LYR motif containing 4 (LYRM4), Chlorocebus sabaeus [A0A0D9R4P3]

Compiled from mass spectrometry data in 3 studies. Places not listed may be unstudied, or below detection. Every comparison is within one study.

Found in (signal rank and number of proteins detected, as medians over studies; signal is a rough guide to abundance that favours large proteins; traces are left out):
Vero E6 cells (Chlorocebus sabaeus with Severe acute respiratory syndrome coronavirus 2) — #2600 of 5300 (2 studies, 2400 to 2800)
Vero E6 cells — #3000 of 6100 (1 study)
COS-7 cells — #4800 of 7900 (1 study)